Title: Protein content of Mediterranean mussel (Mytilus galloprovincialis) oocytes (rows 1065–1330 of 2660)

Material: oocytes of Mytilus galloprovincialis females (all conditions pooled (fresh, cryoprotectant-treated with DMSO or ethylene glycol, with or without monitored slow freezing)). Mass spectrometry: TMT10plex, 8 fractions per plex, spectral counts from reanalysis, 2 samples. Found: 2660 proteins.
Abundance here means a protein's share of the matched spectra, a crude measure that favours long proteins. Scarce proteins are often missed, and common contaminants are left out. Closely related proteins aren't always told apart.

MGAL_10B070856 (Protein sleepless) [A0A8B6EGK1]: 0.022%; MGAL_10B062031 (DNA replication licensing factor MCM5) [A0A8B6FY22]: 0.022%; MGAL_10B021975 (Metalloendopeptidase) [A0A8B6H302]: 0.022%; MGAL_10B046424 (26S proteasome regulatory subunit N8) [A0A8B6GN58]: 0.022%; MGAL_10B091000 (S-phase kinase-associated protein 1) [A0A8B6F7R2]: 0.022%; MGAL_10B039024 (Ras-related protein Rab-3C) [A0A8B6FZN1]: 0.022%; MGAL_10B013407 (Allantoate amidinohydrolase) [A0A8B6HRT0]: 0.022%; MGAL_10B005440 (LIM zinc-binding domain-containing protein) [A0A8B6GV25]: 0.022%.
MGAL_10B058932 (fumarate hydratase) [A0A8B6CSE8]: 0.022%; MGAL_10B092320A (CLIC N-terminal domain-containing protein) [A0A8B6C045]: 0.022%; MGAL_10B052905 (NADH dehydrogenase [ubiquinone] 1 alpha subcomplex subunit 1) [A0A8B6F900]: 0.022%; MGAL_10B042898 (Uncharacterized protein) [A0A8B6G341]: 0.022%; MGAL_10B058556 (long-chain-fatty-acid--CoA ligase) [A0A8B6EWM2]: 0.022%; MGAL_10B066880 (HECT-type E3 ubiquitin transferase) [A0A8B6G1D3]: 0.022%; MGAL_10B022580 (Aspartyl aminopeptidase) [A0A8B6CUP0]: 0.022%; MGAL_10B045046 (Kinesin-like protein) [A0A8B6GL53]: 0.022%.
MGAL_10B017373 (Large ribosomal subunit protein mL44) [A0A8B6EE83]: 0.022%; MGAL_10B073518 (Prostaglandin-H2 D-isomerase / glutathione transferase) [A0A8B6DIX4]: 0.022%; MGAL_10B033149 (Dolichyl-diphosphooligosaccharide--protein glycosyltransferase subunit DAD1) [A0A8B6BL12]: 0.022%; MGAL_10B085998 (Caprin-1) [A0A8B6D5B7]: 0.022%; MGAL_10B050370 (EF-hand domain-containing protein) [A0A8B6DXN5]: 0.022%; MGAL_10B073815 (Transducin beta-like protein 2) [A0A8B6FIK6]: 0.022%; MGAL_10B076930 (Actin-interacting protein 1) [A0A8B6HDB4]: 0.022%; MGAL_10B014456 (Iron-binding zinc finger CDGSH type domain-containing protein) [A0A8B6HPM6]: 0.022%.
MGAL_10B011146 (DDRGK domain-containing protein 1) [A0A8B6H208]: 0.021%; MGAL_10B081820 (DNA helicase) [A0A8B6G8E2]: 0.021%; MGAL_10B093500 (RNA polymerase-associated protein CTR9) [A0A8B6HP61]: 0.021%; MGAL_10B008817 (long-chain-fatty-acid--CoA ligase) [A0A8B6DD42]: 0.021%; MGAL_10B024301 (Uncharacterized protein) [A0A8B6CP08]: 0.021%; MGAL_10B021952 (Uncharacterized protein) [A0A8B6G8U4]: 0.021%; MGAL_10B024490 (Enoyl-[acyl-carrier-protein] reductase, mitochondrial) [A0A8B6ETE7]: 0.021%; MGAL_10B022863 (Collagen, type VI, alpha) [A0A8B6H779]: 0.021%.
MGAL_10B022688 (WSC domain-containing protein) [A0A8B6FGG3]: 0.021%, found in 1 of 2; MGAL_10B086442 (p24 family protein gamma-3) [A0A8B6HK31]: 0.021%; MGAL_10B036585 (Isobutyryl-CoA dehydrogenase, mitochondrial) [A0A8B6BVU6]: 0.021%; MGAL_10B092248B (Tyrosine-protein kinase) [A0A8B6FAT2]: 0.021%; MGAL_10B011456 (Dystroglycan 1) [A0A8B6CVG1]: 0.021%; MGAL_10B067318 (Small subunit ribosomal protein S35) [A0A8B6GM46]: 0.021%; MGAL_10B056022 (ATP-binding cassette, subfamily A (ABC1), member 3) [A0A8B6BL19]: 0.021%; MGAL_10B060771 (Centrin-1) [A0A8B6BX68]: 0.02%.
MGAL_10B028265 (Alpha-mannosidase) [A0A8B6FCA2]: 0.02%; MGAL_10B042839 (Hypoxanthine phosphoribosyltransferase) [A0A8B6GN96]: 0.02%; MGAL_10B080881 (Metaxin) [A0A8B6C5T7]: 0.02%; MGAL_10B000101 (Large ribosomal subunit protein uL13m) [A0A8B6GDZ9]: 0.02%; MGAL_10B086135 (ATP-dependent metalloprotease) [A0A8B6BGL9]: 0.02%; MGAL_10B036951 (Small subunit ribosomal protein S9) [A0A8B6GKA0]: 0.02%; MGAL_10B041002 (Uncharacterized protein) [A0A8B6F2W4]: 0.02%; MGAL_10B032093 (coproporphyrinogen oxidase) [A0A8B6FU44]: 0.02%.
MGAL_10B013492 (Large ribosomal subunit protein uL3m) [A0A8B6ETQ1]: 0.02%; MGAL_10B089683 (V-type proton ATPase subunit a) [A0A8B6ED74]: 0.02%; MGAL_10B084019 (Lupus La protein) [A0A8B6G660]: 0.02%; MGAL_10B009604 (Elapor1-like galactose binding domain-containing protein) [A0A8B6GW34]: 0.02%; MGAL_10B048542 (Dihydroorotate dehydrogenase) [A0A8B6D674]: 0.02%; MGAL_10B063735 (Nucleoside diphosphate-linked moiety X motif 19, mitochondrial) [A0A8B6D9Y7]: 0.02%; MGAL_10B019377 (NADH-quinone oxidoreductase subunit B) [A0A8B6H1C7]: 0.02%; MGAL_10B057752 (Retinol dehydrogenase 13) [A0A8B6GH15]: 0.02%.
MGAL_10B028972 (cathepsin X) [A0A8B6GVJ2]: 0.02%; MGAL_10B076445 (Phospholipid scramblase) [A0A8B6E707]: 0.02%; MGAL_10B074503 (Transgelin) [A0A8B6CWL2]: 0.02%; MGAL_10B076908 (Obg-like ATPase 1) [A0A8B6FBK7]: 0.02%; MGAL_10B061956 (Melanoma-associated antigen p97) [A0A8B6ENF7]: 0.02%; MGAL_10B070690 (NADH dehydrogenase [ubiquinone] 1 alpha subcomplex assembly factor 4) [A0A8B6G580]: 0.02%; MGAL_10B036561 (Microtubule-associated protein Jupiter) [A0A8B6CE16]: 0.02%; MGAL_10B068242 (Large ribosomal subunit protein uL29) [A0A8B6EN17]: 0.02%.
MGAL_10B052987 (Uncharacterized protein) [A0A8B6D0G2]: 0.02%; MGAL_10B087037 (Splicing factor, arginine/serine-rich 4/5/6) [A0A8B6FSC3]: 0.02%; MGAL_10B027345 (Uncharacterized protein) [A0A8B6CYL1]: 0.02%; MGAL_10B061848 (Vitellogenic carboxypeptidase-like protein) [A0A8B6DLG6]: 0.02%; MGAL_10B053610 (Glutathione S-transferase) [A0A8B6ELX0]: 0.02%; MGAL_10B007021 (Ammonium transporter) [A0A8B6D1E6]: 0.02%; MGAL_10B011362 (ZP domain-containing protein) [A0A8B6EEC2]: 0.02%; H2A.Z (Histone H2A) [H6T4K6]: 0.02%.
MGAL_10B011849 (Protein odr-4 homolog) [A0A8B6DZU3]: 0.02%; MGAL_10B005827 (Uncharacterized protein) [A0A8B6F6R8]: 0.02%; MGAL_10B058384 (pyridoxal 5'-phosphate synthase (glutamine hydrolyzing)) [A0A8B6FKX5]: 0.02%; MGAL_10B070291 (Large subunit ribosomal protein L37e) [A0A8B6BGD5]: 0.02%; MGAL_10B047210 (Nuclear pore complex protein Nup205) [A0A8B6G6A8]: 0.02%; MGAL_10B092275B (Uncharacterized protein) [A0A8B6CLZ5]: 0.02%; AM593_02179 (Nucleolar protein 56) [A0A3L5TU74]: 0.02%; MGAL_10B003216 (Phospholipase B-like) [A0A8B6FWM5]: 0.02%.
MGAL_10B086881 (Nuclear pore complex protein Nup153) [A0A8B6H8V2]: 0.02%; MGAL_10B048243 (procollagen-lysine 5-dioxygenase) [A0A8B6E669]: 0.019%; MGAL_10B031154 (MAM domain-containing protein) [A0A8B6F5U6]: 0.019%; MGAL_10B092107 (Large subunit ribosomal protein L41) [A0A8B6DUE2]: 0.019%; MGAL_10B023584 (Large ribosomal subunit protein uL16m) [A0A8B6FBJ4]: 0.019%; MGAL_10B046863 (Small ribosomal subunit protein uS5m) [A0A8B6FHW0]: 0.019%; MGAL_10B004822 (Choline dehydrogenase) [A0A8B6FLW8]: 0.019%; MGAL_10B064339 (Mitochondrial import inner membrane translocase subunit TIM16) [A0A8B6DLJ7]: 0.019%.
MGAL_10B014175 (Syntaxin-binding protein 1) [A0A8B6GDM0]: 0.019%; MGAL_10B053960 (Resistance to inhibitors of cholinesterase protein 3 N-terminal domain-containing protein) [A0A8B6ED30]: 0.019%; MGAL_10B064900 (NADPH-ferrihemoprotein reductase) [A0A8B6F0F2]: 0.019%; MGAL_10B084759 (14-3-3 protein gamma/eta) [A0A8B6CDR3]: 0.019%; MGAL_10B045130 (C2 domain-containing protein) [A0A8B6EBS6]: 0.019%; MGAL_10B092345B (VWFA domain-containing protein) [A0A8B6E5W7]: 0.019%; MGAL_10B078386 (Large ribosomal subunit protein mL53) [A0A8B6FM46]: 0.019%; MGAL_10B008362 (Large ribosomal subunit protein uL29m) [A0A8B6BKU1]: 0.019%.
MGAL_10B000244 (Membrane-associated progesterone receptor component) [A0A8B6CVA6]: 0.019%; MGAL_10B078937 (Tetraspanin) [A0A8B6D463]: 0.019%; MGAL_10B025460 (Apoptosis regulator BAX) [A0A8B6DV02]: 0.019%; MGAL_10B011158 (Importin subunit alpha) [A0A8B6EZB4]: 0.019%; MGAL_10B049676 (Attractin) [A0A8B6G781]: 0.019%; MGAL_10B040723 (Polypeptide N-acetylgalactosaminyltransferase) [A0A8B6DIB2]: 0.019%; MGAL_10B016624 (beta-N-acetylhexosaminidase) [A0A8B6DL57]: 0.019%; MGAL_10B054929 (ribose-phosphate diphosphokinase) [A0A8B6BMP0]: 0.019%.
MGAL_10B037117 (Alpha-galactosidase) [A0A8B6FSR4]: 0.019%; MGAL_10B013729 (Uncharacterized protein) [A0A8B6ET54]: 0.019%; MGAL_10B093906 (Ubiquitin carboxyl-terminal hydrolase) [A0A8B6C5W8]: 0.019%; MGAL_10B029655 (5'-3' exoribonuclease) [A0A8B6HRC5]: 0.019%; MGAL_10B015214 (DnaJ homolog subfamily A member 3) [A0A8B6CJH6]: 0.019%; MGAL_10B022875 (non-specific serine/threonine protein kinase) [A0A8B6FEU8]: 0.019%; MGAL_10B052984 (Large ribosomal subunit protein bL9m) [A0A8B6GV18]: 0.019%; MGAL_10B085049 (Single-stranded DNA-binding protein) [A0A8B6HJ84]: 0.019%.
MGAL_10B094531 (Blast:Synaptogenesis protein syg-2) [A0A8B6EGX5]: 0.019%; MGAL_10B046296 (Small ribosomal subunit protein eS24) [A0A8B6BL09]: 0.019%; MGAL_10B011800 (NADH dehydrogenase [ubiquinone] 1 beta subcomplex subunit 11, mitochondrial) [A0A8B6FWT9]: 0.019%; MGAL_10B086930 (Eukaryotic translation initiation factor 3 subunit G) [A0A8B6FYC3]: 0.019%; MGAL_10B027958 (Protein transport protein SEC61 subunit beta) [A0A8B6HF43]: 0.019%; MGAL_10B083574 (Renin receptor) [A0A8B6E7H1]: 0.019%; MGAL_10B017881 (glutathione transferase) [A0A8B6DSG8]: 0.019%; MGAL_10B058725 (Apyrase) [A0A8B6DSD2]: 0.019%.
MGAL_10B089413 (Ammonium transporter, Amt family) [A0A8B6HFW2]: 0.019%; MGAL_10B092255A (Phospholipid-transporting ATPase) [A0A8B6BRC8]: 0.019%; MGAL_10B023457 (Signal recognition particle 54 kDa protein) [A0A8B6CYN1]: 0.019%; MGAL_10B034514 (ATPase ASNA1 homolog) [A0A8B6GEY3]: 0.019%; MGAL_10B051738 (Exportin-2) [A0A8B6FRK3]: 0.019%; MGAL_10B013997 (Spectrin beta) [A0A8B6ERW8]: 0.019%; MGAL_10B032488 (Uncharacterized protein) [A0A8B6H651]: 0.019%; MGAL_10B088434 (D-3-phosphoglycerate dehydrogenase) [A0A8B6CAF7]: 0.019%.
AM593_04273 (Sideroflexin 1) [A0A3L5TR51]: 0.019%; MGAL_10B018576 (Dynein heavy chain, axonemal) [A0A8B6FGA8]: 0.019%; MGAL_10B058950 (Stalled ribosome sensor GCN1-like N-terminal domain-containing protein) [A0A8B6DES8]: 0.019%; MGAL_10B093667 (Protein transport protein DSL1/ZW10) [A0A8B6HF26]: 0.019%; MGAL_10B030370 (IMP dehydrogenase) [A0A8B6DU64]: 0.019%; MGAL_10B073723 (rRNA 2'-O-methyltransferase fibrillarin) [A0A8B6ENU1]: 0.019%; MGAL_10B009946 (Prefoldin subunit 4) [A0A8B6GKW9]: 0.019%; MGAL_10B042773 (aspartate transaminase) [A0A8B6GLQ5]: 0.019%.
MGAL_10B082711 (Actin-modulator) [A0A8B6HGI4]: 0.019%; MGAL_10B078571 (Beta-ureidopropionase) [A0A8B6BRQ2]: 0.019%; MGAL_10B031179 (alpha-L-fucosidase) [A0A8B6HEN9]: 0.019%; MGAL_10B061558 (Phospholipid scramblase) [A0A8B6GFD8]: 0.019%; MGAL_10B011281 (Ran-binding protein 3) [A0A8B6GXA0]: 0.019%; MGAL_10B058569 (BTB domain-containing protein) [A0A8B6GD11]: 0.019%; MGAL_10B087120 (TraB domain-containing protein) [A0A8B6BZW0]: 0.019%; MGAL_10B027526 (Kinetochore-associated protein 1) [A0A8B6GR25]: 0.019%.
MGAL_10B047648 (Tripeptidyl-peptidase 2) [A0A8B6H8W7]: 0.019%; MGAL_10B062315 (Heat shock protein 90kDa beta) [A0A8B6H283]: 0.019%, found in 1 of 2; MGAL_10B065400 (Malic enzyme) [A0A8B6DXM7]: 0.018%; MGAL_10B077055 (Histone deacetylase 6) [A0A8B6HMY5]: 0.018%; MGAL_10B065163 (Protein-serine/threonine kinase) [A0A8B6HSH8]: 0.018%; MGAL_10B078024 (DUF4097 domain-containing protein) [A0A8B6F0I0]: 0.018%; MGAL_10B044150 (3'(2'),5'-bisphosphate nucleotidase 1) [A0A8B6HIA5]: 0.018%; MGAL_10B052850 (fatty acid amide hydrolase) [A0A8B6CGZ5]: 0.018%.
MGAL_10B092902 (receptor protein serine/threonine kinase) [A0A8B6GJE0]: 0.018%; MGAL_10B069876 (Small ribosomal subunit protein uS15m) [A0A8B6ESK3]: 0.018%; MGAL_10B087454 (ZP domain-containing protein) [A0A8B6F315]: 0.018%; MGAL_10B077864 (Renalase) [A0A8B6GXF7]: 0.018%; MGAL_10B092198 (CUB domain-containing protein) [A0A8B6EFL6]: 0.018%; MGAL_10B064348 (3-hydroxybutyrate dehydrogenase) [A0A8B6HRV9]: 0.018%; I1VYX6 (Isocitrate dehydrogenase): 0.018%; MGAL_10B021273 (Large ribosomal subunit protein mL43) [A0A8B6CZ87]: 0.018%.
MGAL_10B082197 (Uncharacterized protein) [A0A8B6H5M0]: 0.018%; MGAL_10B090606 (Cytochrome b5 heme-binding domain-containing protein) [A0A8B6EGJ7]: 0.018%; MGAL_10B026532 (Dihydrolipoamide acetyltransferase component of pyruvate dehydrogenase complex) [A0A8B6D484]: 0.018%; MGAL_10B081060 (Solute carrier family 4 (Sodium borate transporter), member 11) [A0A8B6GNB0]: 0.018%; MGAL_10B089827 (Histone-binding protein RBBP4) [A0A8B6DHI0]: 0.018%; MGAL_10B077415 (Band 7 domain-containing protein) [A0A8B6D7Q7]: 0.018%; MGAL_10B021962 (NADH dehydrogenase [ubiquinone] 1 alpha subcomplex subunit 12) [A0A8B6F1J8]: 0.018%; MGAL_10B030456 (Succinate-semialdehyde dehydrogenase) [A0A8B6FPV6]: 0.018%.
MGAL_10B075823 (Actin-related protein 3) [A0A8B6HDJ4]: 0.018%; MGAL_10B033463 (hydroxyacylglutathione hydrolase) [A0A8B6E436]: 0.018%; MGAL_10B021529 (peptidyl-tRNA hydrolase) [A0A8B6CCL2]: 0.018%; MGAL_10B087621 (Heterogeneous nuclear ribonucleoprotein L) [A0A8B6DVD9]: 0.018%; MGAL_10B011156 (Uncharacterized protein) [A0A8B6DLB8]: 0.018%; MGAL_10B018959 (Carbonic anhydrase) [A0A8B6E4W4]: 0.018%; MGAL_10B049329 (Peptidyl-prolyl cis-trans isomerase) [A0A8B6FRF5]: 0.018%; MGAL_10B052268 (Histone chaperone ASF1) [A0A8B6FYM9]: 0.018%.
MGAL_10B038868 (Neurexin) [A0A8B6DK71]: 0.018%; MGAL_10B037553 (Vitellogenin domain-containing protein) [A0A8B6GWU7]: 0.018%; MGAL_10B013586 (DUF229 domain containing protein) [A0A8B6CPQ7]: 0.018%; MGAL_10B084950 (Peptidase S9 prolyl oligopeptidase catalytic domain-containing protein) [A0A8B6EIL0]: 0.018%; MGAL_10B065708 (P-type domain-containing protein) [A0A8B6BVP7]: 0.018%; MGAL_10B091038 (carbonyl reductase (NADPH)) [A0A8B6FN49]: 0.018%; MGAL_10B052977 (Dynactin 1) [A0A8B6EGU4]: 0.018%; MGAL_10B058627 (Superoxide dismutase copper/zinc binding domain-containing protein) [A0A8B6GG59]: 0.018%.
MGAL_10B022544 (Mitochondrial-processing peptidase subunit alpha) [A0A8B6EGJ9]: 0.018%; MGAL_10B059954 (Histone deacetylase 11) [A0A8B6DMI9]: 0.018%; MGAL_10B053715 (Ragulator complex protein LAMTOR1) [A0A8B6EZ48]: 0.018%; MGAL_10B014827 (Cystatin domain-containing protein) [A0A8B6GXU9]: 0.017%; MGAL_10B056931 (Dynein light intermediate chain, axonemal) [A0A8B6HSL7]: 0.017%; MGAL_10B092259A (WHEP-TRS domain-containing protein) [A0A8B6CYZ8]: 0.017%; MGAL_10B028899 (SURF1-like protein) [A0A8B6D316]: 0.017%; MGAL_10B082051 (Uncharacterized protein) [A0A8B6HB26]: 0.017%.
MGAL_10B084403 (Death-associated protein 1) [A0A8B6H151]: 0.017%; MGAL_10B025294 (Transportin-1) [A0A8B6FZN2]: 0.017%; AM593_02106 (Phospholipase B-like) [A0A3R5SMZ5]: 0.017%; MGAL_10B053571 (Calpain-5) [A0A8B6ENN8]: 0.017%; MGAL_10B055643 (Protein FAM114A2) [A0A8B6F9P6]: 0.017%; MGAL_10B041534 (E3 ubiquitin-protein ligase) [A0A8B6GSM7]: 0.017%; MGAL_10B084364 (AP-3 complex subunit beta) [A0A8B6DV25]: 0.017%; MGAL_10B000850 (Uncharacterized protein) [A0A8B6FT57]: 0.017%.
MGAL_10B062209 (CDK5 regulatory subunit-associated protein 3) [A0A8B6FUI6]: 0.017%; MGAL_10B051471 (Uncharacterized protein) [A0A8B6DJJ5]: 0.017%; MGAL_10B085379 (Dynein heavy chain, axonemal) [A0A8B6GIW3]: 0.017%; MGAL_10B029034 (Elongin-B) [A0A8B6FP56]: 0.017%; MGAL_10B080228 (DUF4773 domain-containing protein) [A0A8B6C8C8]: 0.017%; MGAL_10B021751 (Importin-7) [A0A8B6CT69]: 0.017%; MGAL_10B043255 (E3 ubiquitin-protein ligase) [A0A8B6CWC4]: 0.017%; MGAL_10B011576 (Protein transport protein SEC24) [A0A8B6CK18]: 0.017%.
MGAL_10B057352 (Chromosome transmission fidelity protein 4) [A0A8B6GNN1]: 0.017%; MGAL_10B092349B (Splicing factor 3B subunit 1) [A0A8B6BL43]: 0.017%; MGAL_10B051314 (Profilin) [A0A8B6E3S0]: 0.017%, found in 1 of 2; MGAL_10B052326 (DUF268 domain-containing protein) [A0A8B6CV75]: 0.017%; MGAL_10B042162 (C1q domain-containing protein) [A0A8B6FXF1]: 0.017%; MGAL_10B040046 (Glutathione peroxidase) [A0A8B6CAR4]: 0.017%; MGAL_10B090733 (Protein lin-7 homolog) [A0A8B6GKF6]: 0.017%; MGAL_10B018178 (protein kinase C) [A0A8B6EHI5]: 0.017%.
MGAL_10B045222 (Polypeptide N-acetylgalactosaminyltransferase) [A0A8B6CLX0]: 0.017%; MGAL_10B078930 (Meckelin) [A0A8B6E5U8]: 0.017%; MGAL_10B076957 (Large ribosomal subunit protein mL62) [A0A8B6HBL6]: 0.017%; MGAL_10B052408 (glutathione transferase) [A0A8B6CC47]: 0.017%; MGAL_10B085718 (HSac2 domain-containing protein) [A0A8B6HL43]: 0.017%; MGAL_10B029158 (Glutathione reductase) [A0A8B6DU33]: 0.017%; MGAL_10B071554 (Ig-like domain-containing protein) [A0A8B6EEH3]: 0.016%; MGAL_10B022061 (LHFPL tetraspan subfamily member 3 protein) [A0A8B6F9S5]: 0.016%.
MGAL_10B023205 (Annexin) [A0A8B6D3G0]: 0.016%; MGAL_10B027698 (Myosin XV) [A0A8B6FW72]: 0.016%; MGAL_10B045877 (GABA(A) receptor-associated protein) [A0A8B6FYT9]: 0.016%; MGAL_10B059733 (Ferritin) [A0A8B6CCH6]: 0.016%; MGAL_10B035129 (Ras modification protein ERF4) [A0A8B6BKG7]: 0.016%; MGAL_10B026093 (Uncharacterized protein) [A0A8B6EVB2]: 0.016%; MGAL_10B046480 (Uncharacterized protein) [A0A8B6CMS1]: 0.016%; MGAL_10B085521 (4-hydroxy-2-oxoglutarate aldolase, mitochondrial) [A0A8B6FW84]: 0.016%.
MGAL_10B053781 (Integrin alpha FG-GAP repeat containing protein 1) [A0A8B6ETJ4]: 0.016%; MGAL_10B080115 (Guanine nucleotide-binding protein G(O) subunit alpha) [A0A8B6BYM8]: 0.016%; MGAL_10B074684 (Small subunit ribosomal protein S34) [A0A8B6HMQ1]: 0.016%; MGAL_10B032004 (Alpha-methylacyl-CoA racemase) [A0A8B6HEJ4]: 0.016%; MGAL_10B004757 (Large subunit ribosomal protein L2) [A0A8B6DX81]: 0.016%; MGAL_10B003552 (Uncharacterized protein) [A0A8B6D8M5]: 0.016%; MGAL_10B048599 (4a-hydroxytetrahydrobiopterin dehydratase) [A0A8B6FVC2]: 0.016%; MGAL_10B047072 (Ras homolog gene family, member A) [A0A8B6G0T3]: 0.016%.
MGAL_10B069529 (Uncharacterized protein) [A0A8B6HE35]: 0.016%; MGAL_10B081404 (Uncharacterized protein) [A0A8B6EUJ0]: 0.016%; MGAL_10B046847 (Integrin alpha 6) [A0A8B6EP64]: 0.016%; MGAL_10B064450 (L-Fucosyltransferase) [A0A8B6CV15]: 0.016%; MGAL_10B082010 (Carboxypeptidase E) [A0A8B6EQP5]: 0.016%; MGAL_10B001213 (UDP-glucuronic acid decarboxylase 1) [A0A8B6GTI2]: 0.016%; MGAL_10B047593 (Nuclear pore complex protein) [A0A8B6EHD1]: 0.016%; MGAL_10B044394 (ADP-ribosylation factor-like protein 3) [A0A8B6ELF4]: 0.016%.
MGAL_10B004817 (Syntaxin 1A) [A0A8B6G7U4]: 0.016%; MGAL_10B018221 (NADH dehydrogenase (Ubiquinone) Fe-S protein 6) [A0A8B6BV15]: 0.016%; MGAL_10B011781 (Centrosomin N-terminal motif 1 domain-containing protein) [A0A8B6FL50]: 0.016%; MGAL_10B074235 (Large ribosomal subunit protein mL40) [A0A8B6F179]: 0.016%; MGAL_10B069036 (E3 ubiquitin-protein ligase NRDP1) [A0A8B6DH00]: 0.016%; MGAL_10B074610 (NADH dehydrogenase [ubiquinone] 1 beta subcomplex subunit 7) [A0A8B6F5Y0]: 0.016%; MGAL_10B005520 (Mitochondrial import receptor subunit TOM22 homolog) [A0A8B6HEI8]: 0.016%; MGAL_10B085303 (Cytochrome c oxidase copper chaperone) [A0A8B6DD10]: 0.016%.
MGAL_10B068732 (Pyridoxal-dependent decarboxylase domain-containing protein 1) [A0A8B6GC89]: 0.016%; MGAL_10B050023 (Uncharacterized protein) [A0A8B6FTQ7]: 0.016%; MGAL_10B025177 (Arsenite methyltransferase) [A0A8B6F131]: 0.016%; MGAL_10B018300 (Cathepsin F) [A0A8B6FYR5]: 0.016%; MGAL_10B054948 (RNA-binding protein 4) [A0A8B6F942]: 0.016%; MGAL_10B011075 (Prefoldin alpha subunit) [A0A8B6E471]: 0.016%; MGAL_10B040746 (U1 small nuclear ribonucleoprotein 70 kDa) [A0A8B6CQK7]: 0.016%; MGAL_10B040147 (Striatin 1/3/4) [A0A8B6GH05]: 0.016%.
MGAL_10B048180 (Uncharacterized protein) [A0A8B6CWA6]: 0.016%; MGAL_10B022565 (type I protein arginine methyltransferase) [A0A8B6FWG7]: 0.016%.